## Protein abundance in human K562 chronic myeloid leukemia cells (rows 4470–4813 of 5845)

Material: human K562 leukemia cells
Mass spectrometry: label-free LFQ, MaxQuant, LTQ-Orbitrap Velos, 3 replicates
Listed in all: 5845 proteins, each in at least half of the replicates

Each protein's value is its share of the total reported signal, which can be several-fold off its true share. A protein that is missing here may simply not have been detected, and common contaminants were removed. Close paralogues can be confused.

FAM193A Protein FAM193A	13 ppm
NCOA5 Nuclear receptor coactivator 5	13 ppm
FKBP7 Peptidyl-prolyl cis-trans isomerase FKBP7	13 ppm
PLEKHF2 Pleckstrin homology domain-containing family F member 2	12 ppm
TBC1D9B TBC1 domain family member 9B	12 ppm
GLE1 mRNA export factor GLE1	12 ppm
MAEA E3 ubiquitin-protein transferase MAEA	12 ppm
KBTBD6 Kelch repeat and BTB domain-containing protein 6	12 ppm
PHC2 Polyhomeotic-like protein 2	12 ppm
TRAPPC9 Trafficking protein particle complex subunit 9	12 ppm
RBPJ Recombining binding protein suppressor of hairless	12 ppm
GPN2 GPN-loop GTPase 2	12 ppm
DYNLT1 Dynein light chain Tctex-type 1	12 ppm
DUS1L tRNA-dihydrouridine(16/17) synthase [NAD(P)(+)]-like	12 ppm
PACS1 Phosphofurin acidic cluster sorting protein 1	12 ppm
FBXO21 F-box only protein 21	12 ppm
NUDT16 U8 snoRNA-decapping enzyme	12 ppm
CTCF Transcriptional repressor CTCF	12 ppm
RHOXF2 Rhox homeobox family member 2	12 ppm
CORO2A Coronin-2A	12 ppm
CENPU Centromere protein U	12 ppm
ATP5F1E/ATP5F1EP2 ATP synthase F(1) complex subunit epsilon, mitochondrial	12 ppm
PHLDA1 Pleckstrin homology-like domain family A member 1	12 ppm
ZNHIT6 Box C/D snoRNA protein 1	12 ppm
ASAP1 Arf-GAP with SH3 domain, ANK repeat and PH domain-containing protein 1	12 ppm
SLC4A2 Anion exchange protein 2	12 ppm
CEP170B Centrosomal protein of 170 kDa protein B	12 ppm
MRPL30 Large ribosomal subunit protein uL30m	12 ppm
CAPN15 Calpain-15	12 ppm
SIRT3 NAD-dependent protein deacetylase sirtuin-3, mitochondrial	12 ppm
THBS1 Thrombospondin-1	12 ppm
NFKBIB NF-kappa-B inhibitor beta	12 ppm
COQ3 Ubiquinone biosynthesis O-methyltransferase, mitochondrial	12 ppm
MARK3 MAP/microtubule affinity-regulating kinase 3	12 ppm
SLC5A3 Sodium/myo-inositol cotransporter	12 ppm
LARP1B La-related protein 1B	12 ppm
NDUFA12 NADH dehydrogenase [ubiquinone] 1 alpha subcomplex subunit 12	12 ppm
ICA1 Islet cell autoantigen 1	12 ppm
MRPL14 Large ribosomal subunit protein uL14m	12 ppm
SLC39A10 Zinc transporter ZIP10	12 ppm
GOSR2 Golgi SNAP receptor complex member 2	12 ppm
INA Alpha-internexin	12 ppm
SMG6 Telomerase-binding protein EST1A	12 ppm
ITPR1 Inositol 1,4,5-trisphosphate-gated calcium channel ITPR1	12 ppm
ARAF Serine/threonine-protein kinase A-Raf	12 ppm
H1-3 Histone H1.3	12 ppm
KCMF1 E3 ubiquitin-protein ligase KCMF1	12 ppm
SELENOF Selenoprotein F	12 ppm
HDAC4 Histone deacetylase 4	12 ppm
MCRIP2 MAPK regulated corepressor interacting protein 2	12 ppm
MTAP S-methyl-5'-thioadenosine phosphorylase	12 ppm
MRTFB Myocardin-related transcription factor B	12 ppm
CRELD1 Protein disulfide isomerase CRELD1	12 ppm
EXOG Nuclease EXOG, mitochondrial	12 ppm
NKAPD1 Uncharacterized protein NKAPD1	12 ppm
RNF149 E3 ubiquitin-protein ligase RNF149	12 ppm
CAP2 Adenylyl cyclase-associated protein 2	12 ppm
DYNLT3 Dynein light chain Tctex-type 3	12 ppm
LSM3 U6 snRNA-associated Sm-like protein LSm3	12 ppm
SELENOO Protein adenylyltransferase SelO, mitochondrial	12 ppm
NAA35 N-alpha-acetyltransferase 35, NatC auxiliary subunit	12 ppm
VPS8 Vacuolar protein sorting-associated protein 8 homolog	12 ppm
CIC Protein capicua homolog	12 ppm
IRAK4 Interleukin-1 receptor-associated kinase 4	12 ppm
CAMSAP3 Calmodulin-regulated spectrin-associated protein 3	12 ppm
GMFB Glia maturation factor beta	12 ppm
PARP9 Protein mono-ADP-ribosyltransferase PARP9	12 ppm
RBM7 RNA-binding protein 7	12 ppm
ATAD2B ATPase family AAA domain-containing protein 2B	12 ppm
ATG2B Autophagy-related protein 2 homolog B	12 ppm
BORCS5 BLOC-1-related complex subunit 5	12 ppm
PTPRS Receptor-type tyrosine-protein phosphatase S	12 ppm
ZFPL1 Zinc finger protein-like 1	12 ppm
SLMAP Sarcolemmal membrane-associated protein	12 ppm
FXN Frataxin, mitochondrial	12 ppm
HS2ST1 Heparan sulfate 2-O-sulfotransferase 1	12 ppm
ETHE1 Persulfide dioxygenase ETHE1, mitochondrial	11 ppm
CRIPT Cysteine-rich PDZ-binding protein	11 ppm
DOCK4 Dedicator of cytokinesis protein 4	11 ppm
IWS1 Protein IWS1 homolog	11 ppm
KLHL7 Kelch-like protein 7	11 ppm
SHC1 SHC-transforming protein 1	11 ppm
TRIM11 E3 ubiquitin-protein ligase TRIM11	11 ppm
APPL2 DCC-interacting protein 13-beta	11 ppm
RC3H1 Roquin-1	11 ppm
SNRNP27 U4/U6.U5 small nuclear ribonucleoprotein 27 kDa protein	11 ppm
ACAD11 Acyl-CoA dehydrogenase family member 11	11 ppm
CFL2 Cofilin-2	11 ppm
NMI N-myc-interactor	11 ppm
NDUFA3 NADH dehydrogenase [ubiquinone] 1 alpha subcomplex subunit 3	11 ppm
STRIP1 Striatin-interacting protein 1	11 ppm
GATC Glutamyl-tRNA(Gln) amidotransferase subunit C, mitochondrial	11 ppm
NSMCE1 Non-structural maintenance of chromosomes element 1 homolog	11 ppm
MYO19 Unconventional myosin-XIX	11 ppm
ITFG1 T-cell immunomodulatory protein	11 ppm
CCDC90B Coiled-coil domain-containing protein 90B, mitochondrial	11 ppm
SIRT1 NAD-dependent protein deacetylase sirtuin-1	11 ppm
STING1 Stimulator of interferon genes protein	11 ppm
DIAPH2 Protein diaphanous homolog 2	11 ppm
BOD1L1 Biorientation of chromosomes in cell division protein 1-like 1	11 ppm
NFIC Nuclear factor 1 C-type	11 ppm
TCF25 Ribosome quality control complex subunit TCF25	11 ppm
POLR2L DNA-directed RNA polymerases I, II, and III subunit RPABC5	11 ppm
RCCD1 RCC1 domain-containing protein 1	11 ppm
PFN2 Profilin-2	11 ppm
UHRF2 E3 ubiquitin-protein ligase UHRF2	11 ppm
TAF5 Transcription initiation factor TFIID subunit 5	11 ppm
EXOSC1 Exosome complex component CSL4	11 ppm
FYTTD1 UAP56-interacting factor	11 ppm
FPGT Fucose-1-phosphate guanylyltransferase	11 ppm
URGCP Up-regulator of cell proliferation	11 ppm
ILRUN Protein ILRUN	11 ppm
PPP1R3D Protein phosphatase 1 regulatory subunit 3D	11 ppm
OCRL Inositol polyphosphate 5-phosphatase OCRL	11 ppm
PMS1 PMS1 protein homolog 1	11 ppm
WDR35 WD repeat-containing protein 35	11 ppm
IFIT5 Interferon-induced protein with tetratricopeptide repeats 5	11 ppm
VWDE von Willebrand factor D and EGF domain-containing protein	11 ppm
MYO5C Unconventional myosin-Vc	11 ppm
DNAJC12 DnaJ homolog subfamily C member 12	11 ppm
CTDSPL CTD small phosphatase-like protein	11 ppm
GTPBP6 Putative GTP-binding protein 6	11 ppm
SNX30 Sorting nexin-30	11 ppm
TUT4 Terminal uridylyltransferase 4	11 ppm
PIK3CA Phosphatidylinositol 4,5-bisphosphate 3-kinase catalytic subunit alpha isoform	11 ppm
KIAA1217 Sickle tail protein homolog	11 ppm
CKAP2 Cytoskeleton-associated protein 2	11 ppm
MAGT1 Dolichyl-diphosphooligosaccharide--protein glycosyltransferase subunit MAGT1	11 ppm
LIN7C Protein lin-7 homolog C	11 ppm
CDC20 Cell division cycle protein 20 homolog	11 ppm
LRRFIP2 Leucine-rich repeat flightless-interacting protein 2	11 ppm
DMD Dystrophin	11 ppm
KLHL11 Kelch-like protein 11	11 ppm
MYEF2 Myelin expression factor 2	11 ppm
STX10 Syntaxin-10	11 ppm
CARD11 Caspase recruitment domain-containing protein 11	11 ppm
ATP6V1G1 V-type proton ATPase subunit G 1	11 ppm
DOCK9 Dedicator of cytokinesis protein 9	11 ppm
TMEM109 Voltage-gated monoatomic cation channel TMEM109	11 ppm
DOCK6 Dedicator of cytokinesis protein 6	11 ppm
R3HDM1 R3H domain-containing protein 1	11 ppm
HIF1AN Hypoxia-inducible factor 1-alpha inhibitor	11 ppm
ANKRD50 Ankyrin repeat domain-containing protein 50	11 ppm
SPATS2L SPATS2-like protein	10 ppm
PNPLA2 Patatin-like phospholipase domain-containing protein 2	10 ppm
RPL37 Large ribosomal subunit protein eL37	10 ppm
INO80C INO80 complex subunit C	10 ppm
RAD17 Cell cycle checkpoint protein RAD17	10 ppm
SPRYD7 SPRY domain-containing protein 7	10 ppm
MBD1 Methyl-CpG-binding domain protein 1	10 ppm
PARP14 Protein mono-ADP-ribosyltransferase PARP14	10 ppm
GPRIN1 G protein-regulated inducer of neurite outgrowth 1	10 ppm
ACBD7 Acyl-CoA-binding domain-containing protein 7	10 ppm
ASB6 Ankyrin repeat and SOCS box protein 6	10 ppm
FUT8 Alpha-(1,6)-fucosyltransferase	10 ppm
MAPKAPK3 MAP kinase-activated protein kinase 3	10 ppm
SNX7 Sorting nexin-7	10 ppm
MAP4K5 Mitogen-activated protein kinase kinase kinase kinase 5	10 ppm
ATF7IP Activating transcription factor 7-interacting protein 1	10 ppm
MON1B Vacuolar fusion protein MON1 homolog B	10 ppm
DHX34 Probable ATP-dependent RNA helicase DHX34	10 ppm
SUPT20H Transcription factor SPT20 homolog	10 ppm
CCNL2 Cyclin-L2	10 ppm
WDR7 WD repeat-containing protein 7	10 ppm
PDE4DIP Myomegalin	10 ppm
DYNC2I2 Cytoplasmic dynein 2 intermediate chain 2	10 ppm
CCDC134 Coiled-coil domain-containing protein 134	10 ppm
HMBOX1 Homeobox-containing protein 1	10 ppm
MED27 Mediator of RNA polymerase II transcription subunit 27	10 ppm
PCLAF PCNA-associated factor	10 ppm
RPAP2 Putative RNA polymerase II subunit B1 CTD phosphatase RPAP2	10 ppm
EPS8 Epidermal growth factor receptor kinase substrate 8	10 ppm
MRPS26 Small ribosomal subunit protein mS26	10 ppm
GAA Lysosomal alpha-glucosidase	10 ppm
TMLHE Trimethyllysine dioxygenase, mitochondrial	10 ppm
MRPS14 Small ribosomal subunit protein uS14m	10 ppm
PRDM2 PR domain zinc finger protein 2	10 ppm
EPB41L3 Band 4.1-like protein 3	10 ppm
PARP2 Poly [ADP-ribose] polymerase 2	10 ppm
EDEM3 ER degradation-enhancing alpha-mannosidase-like protein 3	10 ppm
MRPL18 Large ribosomal subunit protein uL18m	10 ppm
KIF3B Kinesin-like protein KIF3B	10 ppm
MYG1 MYG1 exonuclease	10 ppm
RCOR3 REST corepressor 3	10 ppm
SUV39H1 Histone-lysine N-methyltransferase SUV39H1	10 ppm
CDC42BPG Serine/threonine-protein kinase MRCK gamma	10 ppm
ISG15 Ubiquitin-like protein ISG15	10 ppm
TAF5L TAF5-like RNA polymerase II p300/CBP-associated factor-associated factor 65 kDa subunit 5L	10 ppm
PANK3 Pantothenate kinase 3	10 ppm
NCEH1 Neutral cholesterol ester hydrolase 1	10 ppm
CPT1A Carnitine O-palmitoyltransferase 1, liver isoform	10 ppm
HOOK3 Protein Hook homolog 3	9.9 ppm
UGT8 2-hydroxyacylsphingosine 1-beta-galactosyltransferase	9.9 ppm
REL Proto-oncogene c-Rel	9.9 ppm
FARP2 FERM, ARHGEF and pleckstrin domain-containing protein 2	9.9 ppm
SMURF2 E3 ubiquitin-protein ligase SMURF2	9.9 ppm
NDE1 Nuclear distribution protein nudE homolog 1	9.9 ppm
SELENOH Selenoprotein H	9.9 ppm
MTERF4 Transcription termination factor 4, mitochondrial	9.9 ppm
RASA2 Ras GTPase-activating protein 2	9.9 ppm
TANC2 Protein TANC2	9.8 ppm
PSD4 PH and SEC7 domain-containing protein 4	9.8 ppm
FLCN Folliculin	9.8 ppm
MRPL48 Large ribosomal subunit protein mL48	9.8 ppm
SIAE Sialate O-acetylesterase	9.8 ppm
GSTZ1 Maleylacetoacetate isomerase	9.8 ppm
TMEM201 Transmembrane protein 201	9.8 ppm
GPX8 Probable glutathione peroxidase 8	9.7 ppm
KDM8 Bifunctional peptidase and arginyl-hydroxylase JMJD5	9.7 ppm
MTCL2 Microtubule cross-linking factor 2	9.7 ppm
MAPKAPK5 MAP kinase-activated protein kinase 5	9.7 ppm
RILPL1 RILP-like protein 1	9.7 ppm
TAOK2 Serine/threonine-protein kinase TAO2	9.7 ppm
PHF23 PHD finger protein 23	9.7 ppm
SWAP70 Switch-associated protein 70	9.7 ppm
SKIC2 Superkiller complex protein 2	9.7 ppm
DIAPH3 Protein diaphanous homolog 3	9.7 ppm
PLCL1 Inactive phospholipase C-like protein 1	9.7 ppm
LCMT2 tRNA wybutosine-synthesizing protein 4	9.7 ppm
FZD6 Frizzled-6	9.7 ppm
LETMD1 LETM1 domain-containing protein 1	9.6 ppm
LLPH Protein LLP homolog	9.6 ppm
KMT2B Histone-lysine N-methyltransferase 2B	9.6 ppm
PISD Phosphatidylserine decarboxylase proenzyme, mitochondrial	9.6 ppm
B3GLCT Beta-1,3-glucosyltransferase	9.6 ppm
ARMCX3 Armadillo repeat-containing X-linked protein 3	9.6 ppm
VMA22 Vacuolar ATPase assembly protein VMA22	9.6 ppm
WAC WW domain-containing adapter protein with coiled-coil	9.6 ppm
WFS1 Wolframin	9.6 ppm
PIK3C3 Phosphatidylinositol 3-kinase catalytic subunit type 3	9.6 ppm
ARSA Arylsulfatase A	9.5 ppm
WWC2 Protein WWC2	9.5 ppm
MYSM1 Deubiquitinase MYSM1	9.5 ppm
CENPI Centromere protein I	9.5 ppm
SGMS1 Phosphatidylcholine:ceramide cholinephosphotransferase 1	9.5 ppm
SNX4 Sorting nexin-4	9.5 ppm
GLT8D1 Glycosyltransferase 8 domain-containing protein 1	9.5 ppm
RNPC3 RNA-binding region-containing protein 3	9.5 ppm
CDC34 Ubiquitin-conjugating enzyme E2 R1	9.5 ppm
AKAP13 A-kinase anchor protein 13	9.5 ppm
CLK4 Dual specificity protein kinase CLK4	9.5 ppm
SENP2 Sentrin-specific protease 2	9.5 ppm
KANSL1 KAT8 regulatory NSL complex subunit 1	9.4 ppm
DSC2 Desmocollin-2	9.4 ppm
GOLGA1 Golgin subfamily A member 1	9.4 ppm
MBTD1 MBT domain-containing protein 1	9.4 ppm
TOM1 Target of Myb1 membrane trafficking protein	9.4 ppm
XYLB Xylulose kinase	9.4 ppm
UEVLD Ubiquitin-conjugating enzyme E2 variant 3	9.4 ppm
NUDT8 Mitochondrial coenzyme A diphosphatase NUDT8	9.4 ppm
C3 Complement C3	9.3 ppm
SCAF1 Splicing factor, arginine/serine-rich 19	9.3 ppm
FGFR1OP2 FGFR1 oncogene partner 2	9.3 ppm
HOMER1 Homer protein homolog 1	9.3 ppm
TTC17 Tetratricopeptide repeat protein 17	9.3 ppm
STAT6 Signal transducer and activator of transcription 6	9.3 ppm
GPAA1 GPI-anchor transamidase component GPAA1	9.3 ppm
SLC30A9 Proton-coupled zinc antiporter SLC30A9, mitochondrial	9.3 ppm
CIZ1 Cip1-interacting zinc finger protein	9.3 ppm
STRN4 Striatin-4	9.3 ppm
TAF3 Transcription initiation factor TFIID subunit 3	9.2 ppm
RCSD1 CapZ-interacting protein	9.2 ppm
PTDSS2 Phosphatidylserine synthase 2	9.2 ppm
CNOT6 CCR4-NOT transcription complex subunit 6	9.2 ppm
GGA2 ADP-ribosylation factor-binding protein GGA2	9.2 ppm
ACSF3 Malonate--CoA ligase ACSF3, mitochondrial	9.2 ppm
DCAF6 DDB1- and CUL4-associated factor 6	9.2 ppm
MAP3K2 Mitogen-activated protein kinase kinase kinase 2	9.2 ppm
PIK3CB Phosphatidylinositol 4,5-bisphosphate 3-kinase catalytic subunit beta isoform	9.2 ppm
GIT2 ARF GTPase-activating protein GIT2	9.2 ppm
LRRC20 Leucine-rich repeat-containing protein 20	9.2 ppm
DPCD Protein DPCD	9.1 ppm
IFT56 Intraflagellar transport protein 56	9.1 ppm
EHBP1 EH domain-binding protein 1	9.1 ppm
DOLPP1 Dolichyldiphosphatase 1	9.1 ppm
ERCC1 DNA excision repair protein ERCC-1	9.1 ppm
COL12A1 Collagen alpha-1(XII) chain	9.1 ppm
ASS1 Argininosuccinate synthase	9.1 ppm
ERGIC3 Endoplasmic reticulum-Golgi intermediate compartment protein 3	9 ppm
TRADD Tumor necrosis factor receptor type 1-associated DEATH domain protein	9 ppm
TMEM222 Transmembrane protein 222	9 ppm
MITD1 MIT domain-containing protein 1	9 ppm
CCDC137 Coiled-coil domain-containing protein 137	9 ppm
GSTCD Glutathione S-transferase C-terminal domain-containing protein	9 ppm
CENPK Centromere protein K	9 ppm
PPM1H Protein phosphatase 1H	9 ppm
STX3 Syntaxin-3	9 ppm
KAT5 Histone acetyltransferase KAT5	8.9 ppm
SEC14L1 SEC14-like protein 1	8.9 ppm
UBAC2 Ubiquitin-associated domain-containing protein 2	8.9 ppm
TMEM161B Transmembrane protein 161B	8.9 ppm
SEMA4C Semaphorin-4C	8.9 ppm
NR3C1 Glucocorticoid receptor	8.9 ppm
LPCAT3 Lysophospholipid acyltransferase 5	8.9 ppm
TAF1A TATA box-binding protein-associated factor RNA polymerase I subunit A	8.9 ppm
PPP1R37 Protein phosphatase 1 regulatory subunit 37	8.9 ppm
ATE1 Arginyl-tRNA--protein transferase 1	8.8 ppm
DSG2 Desmoglein-2	8.8 ppm
POLR3K DNA-directed RNA polymerase III subunit RPC10	8.8 ppm
DDHD1 Phospholipase DDHD1	8.8 ppm
TTC5 Tetratricopeptide repeat protein 5	8.8 ppm
ADAT2 tRNA-specific adenosine deaminase 2	8.8 ppm
UQCRQ Cytochrome b-c1 complex subunit 8	8.8 ppm
RBM38 RNA-binding protein 38	8.8 ppm
NBEAL1 Neurobeachin-like protein 1	8.8 ppm
AASS Alpha-aminoadipic semialdehyde synthase, mitochondrial	8.8 ppm
CCDC43 Coiled-coil domain-containing protein 43	8.8 ppm
ARRB2 Beta-arrestin-2	8.8 ppm
NES Nestin	8.8 ppm
MTHFS 5-formyltetrahydrofolate cyclo-ligase	8.8 ppm
GORAB RAB6-interacting golgin	8.7 ppm
UIMC1 BRCA1-A complex subunit RAP80	8.7 ppm
SETD7 Histone-lysine N-methyltransferase SETD7	8.7 ppm
RBBP8 DNA endonuclease RBBP8	8.7 ppm
BRD3 Bromodomain-containing protein 3	8.7 ppm
RSPRY1 RING finger and SPRY domain-containing protein 1	8.7 ppm
MIEN1 Migration and invasion enhancer 1	8.7 ppm
MCRS1 Microspherule protein 1	8.7 ppm
CUL7 Cullin-7	8.7 ppm
UBE2J2 Ubiquitin-conjugating enzyme E2 J2	8.6 ppm
CARS2 Probable cysteine--tRNA ligase, mitochondrial	8.6 ppm
ULK3 Serine/threonine-protein kinase ULK3	8.6 ppm
RCN3 Reticulocalbin-3	8.6 ppm
MOSPD2 Motile sperm domain-containing protein 2	8.6 ppm
CTDSPL2 CTD small phosphatase-like protein 2	8.6 ppm
DNMT3A DNA (cytosine-5)-methyltransferase 3A	8.6 ppm
SLC35B2 Adenosine 3'-phospho 5'-phosphosulfate transporter 1	8.5 ppm
MAP7D3 MAP7 domain-containing protein 3	8.5 ppm
SNX14 Sorting nexin-14	8.5 ppm
FCHO2 F-BAR domain only protein 2	8.5 ppm
TOR2A Torsin-2A	8.5 ppm
TBL1X/TBL1Y F-box-like/WD repeat-containing protein TBL1X	8.5 ppm
TRAM1 Translocating chain-associated membrane protein 1	8.4 ppm
ANKRD11 Ankyrin repeat domain-containing protein 11	8.4 ppm
YIF1A Protein YIF1A	8.4 ppm
ESCO2 N-acetyltransferase ESCO2	8.4 ppm
LPCAT2 Lysophosphatidylcholine acyltransferase 2	8.4 ppm
PRUNE1 Exopolyphosphatase PRUNE1	8.3 ppm
NIBAN1 Protein Niban 1	8.3 ppm
TARBP1 tRNA (guanosine(18)-2'-O)-methyltransferase TARBP1	8.3 ppm
SKIC3 Superkiller complex protein 3	8.3 ppm
KDM3A Lysine-specific demethylase 3A	8.3 ppm
PAK1 Serine/threonine-protein kinase PAK 1	8.2 ppm
PTMS Parathymosin	8.2 ppm